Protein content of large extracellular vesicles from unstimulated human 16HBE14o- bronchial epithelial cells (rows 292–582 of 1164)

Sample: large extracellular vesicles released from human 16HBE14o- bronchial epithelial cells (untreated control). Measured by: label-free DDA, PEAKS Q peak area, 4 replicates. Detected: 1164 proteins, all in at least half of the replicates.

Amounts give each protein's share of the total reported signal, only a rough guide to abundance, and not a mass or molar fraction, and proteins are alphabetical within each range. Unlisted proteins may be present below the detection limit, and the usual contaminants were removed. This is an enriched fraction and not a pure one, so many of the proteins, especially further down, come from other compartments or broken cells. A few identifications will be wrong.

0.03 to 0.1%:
- ARF6 – ADP-ribosylation factor 6	usual location: cytoplasm and cytosol
- ARPC2 – Actin-related protein 2/3 complex subunit 2	usual location: cytoplasm and cytoskeleton
- ARPC4 – Actin-related protein 2/3 complex subunit 4	usual location: cytoplasm and cytoskeleton
- ATP1B1 – Sodium/potassium-transporting ATPase subunit beta-1	usual location: cell membrane and apical cell membrane
- BLVRB – Flavin reductase (NADPH)	usual location: cytoplasm
- BSG – Basigin	usual location: melanosome and cell membrane
- CANX – Calnexin	usual location: endoplasmic reticulum and mitochondrion
- CAPZB – F-actin-capping protein subunit beta	usual location: cytoplasm and cytoskeleton
- CDH1 – Cadherin-1	usual location: cell junction and adherens junction
- CHMP2A – Charged multivesicular body protein 2a	usual location: late endosome membrane and nucleus
- CHMP5 – Charged multivesicular body protein 5	usual location: cytoplasm and cytosol
- CLIC3 – Chloride intracellular channel protein 3	usual location: nucleus and membrane
- CORO1B – Coronin-1B	usual location: cytoplasm and cytoskeleton
- DDB1 – DNA damage-binding protein 1	usual location: cytoplasm and nucleus
- EIF2S1 – Eukaryotic translation initiation factor 2 subunit 1	usual location: cytoplasm and stress granule
- EIF2S2 – Eukaryotic translation initiation factor 2 subunit 2	usual location: cytoplasm and cytosol
- EIF4A3 – Eukaryotic initiation factor 4A-III	usual location: nucleus and cytoplasm
- ELOC – Elongin-C	usual location: nucleus
- ERH – Enhancer of rudimentary homolog	usual location: nucleus
- ERP29 – Endoplasmic reticulum resident protein 29	usual location: endoplasmic reticulum and melanosome
- FDPS – Farnesyl pyrophosphate synthase	usual location: cytoplasm
- FKBP4 – Peptidyl-prolyl cis-trans isomerase FKBP4	usual location: cytoplasm and cytosol
- GABRA3 – Gamma-aminobutyric acid receptor subunit alpha-3	usual location: postsynaptic cell membrane and cell membrane
- GLO1 – Lactoylglutathione lyase
- GM2A – Ganglioside GM2 activator	usual location: lysosome
- GNB1 – Guanine nucleotide-binding protein G(I)/G(S)/G(T) subunit beta-1
- GNG12 – Guanine nucleotide-binding protein G(I)/G(S)/G(O) subunit gamma-12	usual location: cell membrane
- H1-5 – Histone H1.5	usual location: nucleus and chromosome
- HNRNPH3 – Heterogeneous nuclear ribonucleoprotein H3	usual location: nucleus
- HNRNPM – Heterogeneous nuclear ribonucleoprotein M	usual location: nucleus and nucleolus
- HNRNPR – Heterogeneous nuclear ribonucleoprotein R	usual location: nucleus and microsome
- IGF2BP3 – Insulin-like growth factor 2 mRNA-binding protein 3	usual location: nucleus and cytoplasm
- ITGA3 – Integrin alpha-3	usual location: cell membrane and cell projection
- KTN1 – Kinectin	usual location: endoplasmic reticulum
- LCN2 – Neutrophil gelatinase-associated lipocalin	usual location: secreted and cytoplasmic granule lumen
- LTA4H – Leukotriene A-4 hydrolase	usual location: cytoplasm
- MCM6 – DNA replication licensing factor MCM6	usual location: nucleus and chromosome
- MDH1 – Malate dehydrogenase, cytoplasmic	usual location: cytoplasm and cytosol
- MYO1C – Unconventional myosin-Ic	usual location: cytoplasm and nucleus
- NACA – Nascent polypeptide-associated complex subunit alpha, muscle-specific form	usual location: cytoplasm and nucleus
- NAMPT – Nicotinamide phosphoribosyltransferase	usual location: nucleus and cytoplasm
- NHERF1 – Na(+)/H(+) exchange regulatory cofactor NHE-RF1	usual location: cytoplasm and apical cell membrane
- NIBAN2 – Protein Niban 2	usual location: cytoplasm and cytosol
- NME2 – Nucleoside diphosphate kinase B	usual location: cytoplasm and cell projection
- NOP56 – Nucleolar protein 56	usual location: nucleus and nucleolus
- PDXK – Pyridoxal kinase	usual location: cytoplasm and cytosol
- PGD – 6-phosphogluconate dehydrogenase, decarboxylating	usual location: cytoplasm
- PLEC – Plectin	usual location: cytoplasm and cytoskeleton
- PLIN3 – Perilipin-3	usual location: lipid droplet and endosome membrane
- PODXL – Podocalyxin	usual location: apical cell membrane and cell projection
- PPL – Periplakin	usual location: cell junction and desmosome
- PPP1R12A – Protein phosphatase 1 regulatory subunit 12A	usual location: cytoplasm and cytoskeleton
- PPP2CA – Serine/threonine-protein phosphatase 2A catalytic subunit alpha isoform	usual location: cytoplasm and nucleus
- PSMA3 – Proteasome subunit alpha type-3	usual location: cytoplasm and nucleus
- PSMA6 – Proteasome subunit alpha type-6	usual location: cytoplasm and nucleus
- PSMB2 – Proteasome subunit beta type-2	usual location: cytoplasm and nucleus
- PSMB4 – Proteasome subunit beta type-4	usual location: cytoplasm and nucleus
- RAB14 – Ras-related protein Rab-14	usual location: recycling endosome and early endosome membrane
- RAB5C – Ras-related protein Rab-5C	usual location: cell membrane and early endosome membrane
- RBMX – RNA-binding motif protein, X chromosome	usual location: nucleus
- RCC1 – Regulator of chromosome condensation	usual location: nucleus and chromosome
- RPL13A – Large ribosomal subunit protein uL13	usual location: cytoplasm
- RPL14 – Large ribosomal subunit protein eL14	usual location: cytoplasm
- RPL15 – Large ribosomal subunit protein eL15	usual location: cytoplasm
- RPL19 – Large ribosomal subunit protein eL19	usual location: cytoplasm
- RPL23 – Large ribosomal subunit protein uL14	usual location: cytoplasm
- RPL3 – Large ribosomal subunit protein uL3	usual location: nucleus and nucleolus
- RPL35A – Large ribosomal subunit protein eL33	usual location: cytoplasm
- RPL7 – Large ribosomal subunit protein uL30	usual location: cytoplasm
- RPS10 – Small ribosomal subunit protein eS10	usual location: cytoplasm and nucleus
- RPS13 – Small ribosomal subunit protein uS15	usual location: cytoplasm and nucleus
- RPS20 – Small ribosomal subunit protein uS10	usual location: cytoplasm
- RPS26 – Small ribosomal subunit protein eS26	usual location: cytoplasm and cytosol
- S100A16 – Protein S100-A16	usual location: nucleus and nucleolus
- S100A9 – Protein S100-A9	usual location: secreted and cytoplasm
- SEPTIN2 – Septin-2	usual location: cytoplasm and cytoskeleton
- SERPINH1 – Serpin H1	usual location: endoplasmic reticulum
- SGTA – Small glutamine-rich tetratricopeptide repeat-containing protein alpha	usual location: cytoplasm and nucleus
- SLC44A2 – Choline transporter-like protein 2	usual location: cell membrane and mitochondrion
- SPTBN1 – Spectrin beta chain, non-erythrocytic 1	usual location: cytoplasm and cytoskeleton
- SRSF1 – Serine/arginine-rich splicing factor 1	usual location: cytoplasm and nucleus
- SRSF2 – Serine/arginine-rich splicing factor 2	usual location: nucleus and nucleoplasm
- SSRP1 – FACT complex subunit SSRP1	usual location: nucleus and nucleolus
- TGFBI – Transforming growth factor-beta-induced protein ig-h3	usual location: secreted and extracellular space
- TMPO – Lamina-associated polypeptide 2, isoform alpha	usual location: nucleus and chromosome
- TPT1 – Translationally-controlled tumor protein	usual location: cytoplasm
- TUBA1C – Tubulin alpha-1C chain	usual location: cytoplasm and cytoskeleton
- U2AF2 – Splicing factor U2AF 65 kDa subunit	usual location: nucleus
- UBE2N – Ubiquitin-conjugating enzyme E2 N	usual location: nucleus and cytoplasm
- UGP2 – UTP--glucose-1-phosphate uridylyltransferase	usual location: cytoplasm
- USP5 – Ubiquitin carboxyl-terminal hydrolase 5	usual location: cytoplasm and stress granule
- VPS35 – Vacuolar protein sorting-associated protein 35	usual location: cytoplasm and membrane
- XRCC6 – X-ray repair cross-complementing protein 6	usual location: nucleus and chromosome
- YBX1 – Y-box-binding protein 1	usual location: cytoplasm and nucleus

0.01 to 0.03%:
- ACO2 – Aconitate hydratase, mitochondrial	usual location: mitochondrion
- ACTR2 – Actin-related protein 2	usual location: cytoplasm and cytoskeleton
- ACTR3 – Actin-related protein 3	usual location: cytoplasm and cytoskeleton
- ADK – Adenosine kinase	usual location: nucleus and cytoplasm
- ADRM1 – Proteasomal ubiquitin receptor ADRM1	usual location: cytoplasm and nucleus
- AKR7A2 – Aflatoxin B1 aldehyde reductase member 2	usual location: mitochondrion and Golgi
- ALDH9A1 – 4-trimethylaminobutyraldehyde dehydrogenase	usual location: cytoplasm and cytosol
- ANPEP – Aminopeptidase N	usual location: cell membrane
- ANXA11 – Annexin A11	usual location: cytoplasm and melanosome
- ANXA8 – Annexin A8
- ANXA8L1 – Annexin A8-like protein 1
- AP1B1 – AP-1 complex subunit beta-1	usual location: Golgi and cytoplasmic vesicle
- APRT – Adenine phosphoribosyltransferase	usual location: cytoplasm
- ARPC3 – Actin-related protein 2/3 complex subunit 3	usual location: cytoplasm and cytoskeleton
- ATP1B3 – Sodium/potassium-transporting ATPase subunit beta-3	usual location: apical cell membrane and basolateral cell membrane
- ATP5F1B – ATP synthase F(1) complex subunit beta, mitochondrial	usual location: mitochondrion
- BANF1 – Barrier-to-autointegration factor	usual location: nucleus and chromosome
- BCAP31 – B-cell receptor-associated protein 31	usual location: endoplasmic reticulum
- BCAT1 – Branched-chain-amino-acid aminotransferase, cytosolic	usual location: cytoplasm
- BST2 – Bone marrow stromal antigen 2	usual location: Golgi and cell membrane
- CAVIN1 – Caveolae-associated protein 1	usual location: membrane and caveola
- CBR1 – Carbonyl reductase [NADPH] 1	usual location: cytoplasm
- CBX3 – Chromobox protein homolog 3	usual location: nucleus
- CCN1 – CCN family member 1	usual location: secreted
- CD47 – Leukocyte surface antigen CD47	usual location: cell membrane
- CD59 – CD59 glycoprotein	usual location: cell membrane and secreted
- CDC37 – Hsp90 co-chaperone Cdc37	usual location: cytoplasm
- CHMP1B – Charged multivesicular body protein 1b	usual location: cytoplasm and cytosol
- CKMT1A – Creatine kinase U-type, mitochondrial	usual location: mitochondrion
- CLDN6 – Claudin-6	usual location: cell junction and tight junction
- CNP – 2',3'-cyclic-nucleotide 3'-phosphodiesterase	usual location: membrane and melanosome
- COPA – Coatomer subunit alpha	usual location: cytoplasm and Golgi
- COPB2 – Coatomer subunit beta'	usual location: cytoplasm and cytosol
- COPS3 – COP9 signalosome complex subunit 3	usual location: cytoplasm and nucleus
- COTL1 – Coactosin-like protein	usual location: cytoplasm and cytoskeleton
- CS – Citrate synthase, mitochondrial	usual location: mitochondrion
- CST6 – Cystatin-M	usual location: secreted
- CTNND1 – Catenin delta-1	usual location: cell junction and adherens junction
- DARS1 – Aspartate--tRNA ligase, cytoplasmic	usual location: cytoplasm and cytosol
- DDX3X – ATP-dependent RNA helicase DDX3X	usual location: cell membrane and nucleus
- DEK – Protein DEK	usual location: nucleus
- DHX15 – ATP-dependent RNA helicase DHX15	usual location: nucleus and nucleolus
- DYNLRB1 – Dynein light chain roadblock-type 1	usual location: cytoplasm and cytoskeleton
- DYNLT1 – Dynein light chain Tctex-type 1	usual location: Golgi and cytoplasm
- ECHS1 – Enoyl-CoA hydratase, mitochondrial	usual location: mitochondrion
- EEF1E1 – Eukaryotic translation elongation factor 1 epsilon-1	usual location: cytoplasm and cytosol
- EFHD1 – EF-hand domain-containing protein D1	usual location: mitochondrion
- EFHD2 – EF-hand domain-containing protein D2	usual location: membrane raft
- EIF3I – Eukaryotic translation initiation factor 3 subunit I	usual location: cytoplasm
- EIF3L – Eukaryotic translation initiation factor 3 subunit L	usual location: cytoplasm
- EIF3M – Eukaryotic translation initiation factor 3 subunit M	usual location: cytoplasm
- ELOB – Elongin-B	usual location: nucleus
- EPRS1 – Bifunctional glutamate/proline--tRNA ligase	usual location: cytoplasm and cytosol
- F3 – Tissue factor	usual location: membrane and secreted
- FEN1 – Flap endonuclease 1	usual location: nucleus and nucleolus
- FSTL1 – Follistatin-related protein 1	usual location: secreted
- FUBP1 – Far upstream element-binding protein 1	usual location: nucleus
- G3BP1 – Ras GTPase-activating protein-binding protein 1	usual location: cytoplasm and cytosol
- G6PD – Glucose-6-phosphate 1-dehydrogenase	usual location: cytoplasm and cytosol
- GARS1 – Glycine--tRNA ligase	usual location: cytoplasm and cell projection
- GART – Trifunctional purine biosynthetic protein adenosine-3
- GDF15 – Growth/differentiation factor 15	usual location: secreted
- GDI2 – Rab GDP dissociation inhibitor beta	usual location: cytoplasm and membrane
- GFPT1 – Glutamine--fructose-6-phosphate aminotransferase [isomerizing] 1
- GLRX3 – Glutaredoxin-3	usual location: cytoplasm and cytosol
- GNAI3 – Guanine nucleotide-binding protein G(i) subunit alpha-3	usual location: cytoplasm and cell membrane
- GNAS – Guanine nucleotide-binding protein G(s) subunit alpha isoforms short	usual location: cell membrane
- GOT2 – Aspartate aminotransferase, mitochondrial	usual location: mitochondrion and cell membrane
- GSS – Glutathione synthetase
- H1-2 – Histone H1.2	usual location: nucleus and chromosome
- HLA-A – HLA class I histocompatibility antigen, A alpha chain	usual location: cell membrane and endoplasmic reticulum
- HNRNPAB – Heterogeneous nuclear ribonucleoprotein A/B	usual location: nucleus and cytoplasm
- HNRNPDL – Heterogeneous nuclear ribonucleoprotein D-like	usual location: nucleus and cytoplasm
- HNRNPF – Heterogeneous nuclear ribonucleoprotein F	usual location: nucleus and nucleoplasm
- HNRNPL – Heterogeneous nuclear ribonucleoprotein L	usual location: nucleus and nucleoplasm
- HSPA2 – Heat shock-related 70 kDa protein 2	usual location: cytoplasm and cytoskeleton
- HSPH1 – Heat shock protein 105 kDa	usual location: cytoplasm
- IDH1 – Isocitrate dehydrogenase [NADP] cytoplasmic	usual location: cytoplasm and cytosol
- IFI35 – Interferon-induced 35 kDa protein	usual location: cytoplasm and nucleus
- ILF2 – Interleukin enhancer-binding factor 2	usual location: nucleus and nucleolus
- ILF3 – Interleukin enhancer-binding factor 3	usual location: nucleus and nucleolus
- ISG15 – Ubiquitin-like protein ISG15	usual location: cytoplasm and secreted
- IST1 – IST1 homolog	usual location: cytoplasmic vesicle and cytoplasm
- ITGA6 – Integrin alpha-6	usual location: cell membrane
- KHDRBS1 – KH domain-containing, RNA-binding, signal transduction-associated protein 1	usual location: nucleus and cytoplasm
- KHSRP – Far upstream element-binding protein 2	usual location: nucleus and cytoplasm
- LAMP1 – Lysosome-associated membrane glycoprotein 1	usual location: lysosome and endosome membrane
- LGALS3 – Galectin-3	usual location: cytoplasm and nucleus
- MAPK1 – Mitogen-activated protein kinase 1	usual location: cytoplasm and cytoskeleton
- MAPRE1 – Microtubule-associated protein RP/EB family member 1	usual location: cytoplasm and cytoskeleton
- MARCKSL1 – MARCKS-related protein	usual location: cytoplasm and cytoskeleton
- MATR3 – Matrin-3	usual location: nucleus
- MCM2 – DNA replication licensing factor MCM2	usual location: nucleus and chromosome
- MCM3 – DNA replication licensing factor MCM3	usual location: nucleus and chromosome
- MCM4 – DNA replication licensing factor MCM4	usual location: nucleus and chromosome
- MCM5 – DNA replication licensing factor MCM5	usual location: nucleus and chromosome
- MCM7 – DNA replication licensing factor MCM7	usual location: nucleus and chromosome
- MME – Neprilysin	usual location: cell membrane
- MTAP – S-methyl-5'-thioadenosine phosphorylase	usual location: cytoplasm and nucleus
- MTPN – Myotrophin	usual location: cytoplasm and nucleus
- NAP1L1 – Nucleosome assembly protein 1-like 1	usual location: nucleus and melanosome
- NDRG1 – Protein NDRG1	usual location: cytoplasm and cytosol
- NME1 – Nucleoside diphosphate kinase A	usual location: cytoplasm and nucleus
- NRAS – GTPase NRas	usual location: cell membrane and Golgi
- NSFL1C – NSFL1 cofactor p47	usual location: nucleus and Golgi
- NUDC – Nuclear migration protein nudC	usual location: cytoplasm and cytoskeleton
- OLA1 – Obg-like ATPase 1	usual location: cytoplasm and nucleus
- OTUB1 – Ubiquitin thioesterase OTUB1	usual location: cytoplasm
- PACSIN2 – Protein kinase C and casein kinase substrate in neurons protein 2	usual location: cytoplasm and cytoskeleton
- PARP1 – Poly [ADP-ribose] polymerase 1	usual location: chromosome and nucleus
- PCBP2 – Poly(rC)-binding protein 2	usual location: nucleus and cytoplasm
- PDCD5 – Programmed cell death protein 5
- PDCD6IP – Programmed cell death 6-interacting protein	usual location: cytoplasm and cytosol
- PDLIM5 – PDZ and LIM domain protein 5	usual location: postsynaptic density and presynapse
- PGLS – 6-phosphogluconolactonase	usual location: cytoplasm
- PLAU – Urokinase-type plasminogen activator	usual location: secreted
- PLAUR – Urokinase plasminogen activator surface receptor	usual location: cell membrane and cell projection
- PMM2 – Phosphomannomutase 2	usual location: cytoplasm
- PRKCSH – Glucosidase 2 subunit beta	usual location: endoplasmic reticulum
- PRPF19 – Pre-mRNA-processing factor 19	usual location: nucleus and nucleoplasm
- PSMA2 – Proteasome subunit alpha type-2	usual location: cytoplasm and nucleus
- PSMB1 – Proteasome subunit beta type-1	usual location: cytoplasm and nucleus
- PSMB3 – Proteasome subunit beta type-3	usual location: cytoplasm and nucleus
- PSMB6 – Proteasome subunit beta type-6	usual location: cytoplasm and nucleus
- PSMC2 – 26S proteasome regulatory subunit 7	usual location: cytoplasm
- PSMC3 – 26S proteasome regulatory subunit 6A	usual location: cytoplasm and nucleus
- PSMC6 – 26S proteasome regulatory subunit 10B	usual location: cytoplasm and nucleus
- PSMD1 – 26S proteasome non-ATPase regulatory subunit 1
- PSMD2 – 26S proteasome non-ATPase regulatory subunit 2
- PTGES3 – Prostaglandin E synthase 3	usual location: cytoplasm
- PYGL – Glycogen phosphorylase, liver form	usual location: cytoplasm and cytosol
- RAB10 – Ras-related protein Rab-10	usual location: cytoplasmic vesicle membrane and Golgi
- RAB1A – Ras-related protein Rab-1A	usual location: Golgi and endoplasmic reticulum
- RAB2A – Ras-related protein Rab-2A	usual location: endoplasmic reticulum and melanosome
- RAC1 – Ras-related C3 botulinum toxin substrate 1	usual location: cell membrane and melanosome
- RAP2B – Ras-related protein Rap-2b	usual location: recycling endosome membrane
- RARS1 – Arginine--tRNA ligase, cytoplasmic	usual location: cytoplasm and cytosol
- RPL10 – Large ribosomal subunit protein uL16	usual location: cytoplasm
- RPL10A – Large ribosomal subunit protein uL1	usual location: cytoplasm
- RPL17 – Large ribosomal subunit protein uL22	usual location: cytoplasm
- RPL18A – Large ribosomal subunit protein eL20	usual location: cytoplasm
- RPL26 – Large ribosomal subunit protein uL24	usual location: cytoplasm
- RPL27A – Large ribosomal subunit protein uL15	usual location: cytoplasm
- RPL28 – Large ribosomal subunit protein eL28	usual location: cytoplasm
- RPL30 – Large ribosomal subunit protein eL30	usual location: cytoplasm
- RPL34 – Large ribosomal subunit protein eL34	usual location: cytoplasm and cytosol
- RPL35 – Large ribosomal subunit protein uL29	usual location: cytoplasm
- RPL9 – Large ribosomal subunit protein uL6	usual location: cytoplasm
- RPRD1B – Regulation of nuclear pre-mRNA domain-containing protein 1B	usual location: nucleus
- RPS15A – Small ribosomal subunit protein uS8	usual location: cytoplasm and nucleus
- RPS23 – Small ribosomal subunit protein uS12	usual location: cytoplasm and cytosol
- RPS24 – Small ribosomal subunit protein eS24	usual location: cytoplasm and nucleus
- RPS29 – Small ribosomal subunit protein uS14	usual location: cytoplasm and cytosol
- RRM2 – Ribonucleoside-diphosphate reductase subunit M2	usual location: cytoplasm and nucleus
- RTN3 – Reticulon-3	usual location: endoplasmic reticulum and Golgi
- RUVBL1 – RuvB-like 1	usual location: nucleus and nucleoplasm
- S100A8 – Protein S100-A8	usual location: secreted and cytoplasm
- S100P – Protein S100-P	usual location: nucleus and cytoplasm
- SAE1 – SUMO-activating enzyme subunit 1	usual location: nucleus
- SARNP – SAP domain-containing ribonucleoprotein	usual location: nucleus
- SCFD1 – Sec1 family domain-containing protein 1	usual location: cytoplasm and endoplasmic reticulum
- SEPTIN7 – Septin-7	usual location: cytoplasm and chromosome
- SEPTIN9 – Septin-9	usual location: cytoplasm and cytoskeleton
- SERPINB2 – Plasminogen activator inhibitor 2	usual location: cytoplasm and secreted
- SERPINE1 – Plasminogen activator inhibitor 1	usual location: secreted
- SERPINF1 – Pigment epithelium-derived factor	usual location: secreted and melanosome
- SF3B3 – Splicing factor 3B subunit 3	usual location: nucleus
- SH3KBP1 – SH3 domain-containing kinase-binding protein 1	usual location: cytoplasm and cytoskeleton
- SLC7A5 – Large neutral amino acids transporter small subunit 1	usual location: apical cell membrane and cell membrane
- SMPDL3B – Acid sphingomyelinase-like phosphodiesterase 3b	usual location: secreted and cell membrane
- SMS – Spermine synthase
- SNRNP70 – U1 small nuclear ribonucleoprotein 70 kDa	usual location: nucleus and nucleoplasm
- SNRPD1 – Small nuclear ribonucleoprotein Sm D1	usual location: cytoplasm and cytosol
- SNRPD3 – Small nuclear ribonucleoprotein Sm D3	usual location: cytoplasm and cytosol
- SNRPE – Small nuclear ribonucleoprotein E	usual location: cytoplasm and cytosol
- SNRPN – Small nuclear ribonucleoprotein-associated protein N	usual location: nucleus
- SOD1 – Superoxide dismutase [Cu-Zn]	usual location: cytoplasm and nucleus
- SRP14 – Signal recognition particle 14 kDa protein	usual location: cytoplasm
- SSB – Lupus La protein	usual location: nucleus
- STRAP – Serine-threonine kinase receptor-associated protein	usual location: cytoplasm and nucleus
- SYNGR2 – Synaptogyrin-2	usual location: cytoplasmic vesicle membrane and cytoplasmic vesicle
- TARS1 – Threonine--tRNA ligase 1, cytoplasmic	usual location: cytoplasm
- TAX1BP3 – Tax1-binding protein 3	usual location: cytoplasm and nucleus
- TBCB – Tubulin-folding cofactor B	usual location: cytoplasm and cytoskeleton
- TES – Testin	usual location: cytoplasm and cell junction
- TFG – Protein TFG	usual location: endoplasmic reticulum
- TMOD3 – Tropomodulin-3	usual location: cytoplasm and cytoskeleton
- TPM1 – Tropomyosin alpha-1 chain	usual location: cytoplasm and cytoskeleton
- TUBB6 – Tubulin beta-6 chain	usual location: cytoplasm and cytoskeleton
- U2AF1 – Splicing factor U2AF 35 kDa subunit	usual location: nucleus
- USO1 – General vesicular transport factor p115	usual location: cytoplasm and cytosol
- UTRN – Utrophin	usual location: postsynaptic cell membrane and cytoplasm
- VPS26A – Vacuolar protein sorting-associated protein 26A	usual location: cytoplasm and endosome membrane
- VPS4B – Vacuolar protein sorting-associated protein 4B	usual location: late endosome membrane
- WARS1 – Tryptophan--tRNA ligase, cytoplasmic	usual location: cytoplasm
- XPO1 – Exportin-1	usual location: cytoplasm and nucleus
- XRCC5 – X-ray repair cross-complementing protein 5	usual location: nucleus and nucleolus